## Mus musculus RIKEN cDNA 2900026A02 gene (2900026A02Rik) [A0A1B0GR85]

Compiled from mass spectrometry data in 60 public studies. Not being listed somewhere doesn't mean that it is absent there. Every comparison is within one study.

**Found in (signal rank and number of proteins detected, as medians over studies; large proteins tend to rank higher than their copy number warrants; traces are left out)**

• LM3 cells: no. 380 of 5800 (1 study)
• medial prefrontal cortex: no. 380 of 2400 (1 study)
• head: no. 780 of 5800 (1 study)
• embryo: no. 860 of 5700 (1 study)
• gastruloids: no. 890 of 5500 (1 study)
• Th17 cells: no. 1300 of 6000 (1 study)
• hippocampus: no. 1600 of 6700 (10 studies, middle half 750 to 2800)
• lung fibroblasts: no. 1700 of 7100 (1 study)
• mIMCD-3 cells: no. 1500 of 4700 (1 study)
• ileum: no. 2100 of 6100 (1 study)
• pancreatic cancer cells: no. 2400 of 7100 (1 study)
• intestine: no. 2300 of 6200 (2 studies, 1800 to 2800)
• intestinal crypts: no. 2000 of 4100 (1 study)
• cortex: no. 2600 of 6700 (1 study)
• proximal colon: no. 2500 of 5900 (1 study)
• bEnd.3 cells: no. 2700 of 5600 (1 study)
• quadriceps muscle: no. 2300 of 4000 (1 study)
• brain: no. 2900 of 6000 (7 studies, 860 to 3500)
• liver: no. 2900 of 5700 (9 studies, middle half 1500 to 3600)
• distal colon: no. 3000 of 6000 (1 study)
• striatum: no. 3100 of 6500 (2 studies, 1700 to 4500)
• fibroblasts: no. 3200 of 6400 (2 studies, 2900 to 3400)
• thalamus: no. 3900 of 8800 (1 study)
• midbrain: no. 3100 of 5100 (1 study)
• ML-1 cells: no. 3800 of 7000 (1 study)
• hepatoma cells: no. 4200 of 8600 (1 study)
• forebrain: no. 4100 of 7600 (1 study)
• cardiomyocytes: no. 3500 of 5500 (1 study)
• lung: no. 4400 of 7900 (3 studies, 1900 to 4900)
• prefrontal cortex: no. 3900 of 6200 (1 study)
• C2C12 cells: no. 4200 of 7200 (1 study)
• colon: no. 4500 of 7500 (1 study)
• MIN6 cells: no. 5100 of 8300 (1 study)
• stomach: no. 5000 of 7700 (1 study)
• cortical neurons: no. 5400 of 8600 (1 study)
• spleen: no. 5400 of 8300 (1 study)

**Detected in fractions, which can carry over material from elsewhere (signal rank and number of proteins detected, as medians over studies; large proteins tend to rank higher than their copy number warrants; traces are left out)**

• hippocampus, synaptosomes: no. 1800 of 8100 (1 study)
• hippocampus, cytosol: no. 2000 of 7800 (1 study)

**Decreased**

• TLR9 ligand added vs none, in wild-type B cells stimulated with anti-IgM and anti-CD40 [splenic CD23+ B cells from mice, purified and stimulated in vitro]: 3.4× (n=4)
• TLR9 ligand added vs none, in Rock1 knockout B cells stimulated with anti-IgM and anti-CD40 [splenic CD23+ B cells from mice, purified and stimulated in vitro]: 3.9× (n=4)
• IgE and IL-4 vs untreated [cultured primary mouse mast cells]: 1.6× (n=4)
• IgE, IL-4 and IL-33 vs untreated [cultured primary mouse mast cells]: 1.7× (n=4)

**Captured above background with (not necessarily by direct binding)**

• V5-ETV1 anti-V5 pull-down vs V5 peptide-competed control [anti-V5 immunoprecipitates from mouse embryonic fibroblasts expressing V5-tagged ETV1]: 5.3× (n=2)
• 3XFLAG-YAP pull-down vs 3XFLAG-Ruby pull-down [anti-FLAG pull-downs from conditionally immortalized mouse podocytes (hsMPs) expressing 3XFLAG-tagged protein]: quantified only in YAP bait (n=5)
• 3XFLAG-TAZ pull-down vs 3XFLAG-Ruby pull-down [anti-FLAG pull-downs from conditionally immortalized mouse podocytes (hsMPs) expressing 3XFLAG-tagged protein]: quantified only in TAZ bait (n=5)

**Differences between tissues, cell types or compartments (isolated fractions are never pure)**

• lung vs liver, ZT7 [Mus musculus nuclear extract]: 2.2× lower (n=3)

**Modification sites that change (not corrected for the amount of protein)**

• S1132 phosphorylation (A0A1B0GR85): 450 mOsm/l medium vs 350 mOsm/l control, both at 37 °C [quiescent primary lung fibroblasts from mice, grown to confluence in culture]: 1.3× lower (n=2)
• S1132 phosphorylation (A0A1B0GR85): 32 °C vs 37 °C, both in 350 mOsm/l medium [quiescent primary lung fibroblasts from mice, grown to confluence in culture]: 1.3× higher (n=2)
• S1194 phosphorylation (A0A1B0GR85): pilocarpine-induced status epilepticus vs mock treatment, both 24 h after, diazepam given to both [hippocampus of adult male C57BL/6N mice]: 2.1× lower (n=4)
• S1242 phosphorylation (A0A1B0GR85): pilocarpine-induced status epilepticus vs mock treatment, both 4 h after, diazepam given to both [hippocampus of adult male C57BL/6N mice]: 1.4× higher (n=4)
• S1328 phosphorylation (A0A1B0GR85): 32 °C vs 37 °C, both in 350 mOsm/l medium [quiescent primary lung fibroblasts from mice, grown to confluence in culture]: 1.9× lower (n=2)
• S1331 phosphorylation (A0A1B0GR85): 32 °C vs 37 °C, both in 350 mOsm/l medium [quiescent primary lung fibroblasts from mice, grown to confluence in culture]: 1.7× higher (n=2)
• S600 phosphorylation (A0A1B0GR85): pilocarpine-induced status epilepticus vs mock treatment, both 4 h after, diazepam given to both [hippocampus of adult male C57BL/6N mice]: 1.4× higher (n=4)
• S600 phosphorylation (A0A1B0GR85): pilocarpine-induced status epilepticus vs mock treatment, both 24 h after, diazepam given to both [hippocampus of adult male C57BL/6N mice]: 1.3× higher (n=4)
• S823 phosphorylation (A0A1B0GR85): 450 mOsm/l medium vs 350 mOsm/l control, both at 37 °C [quiescent primary lung fibroblasts from mice, grown to confluence in culture]: 1.8× lower (n=2)
• S823 phosphorylation (A0A1B0GR85): 32 °C vs 37 °C, both in 350 mOsm/l medium [quiescent primary lung fibroblasts from mice, grown to confluence in culture]: 1.6× lower (n=2)
• S880 phosphorylation (A0A1B0GR85): 32 °C vs 37 °C, both in 350 mOsm/l medium [quiescent primary lung fibroblasts from mice, grown to confluence in culture]: 1.3× higher (n=2)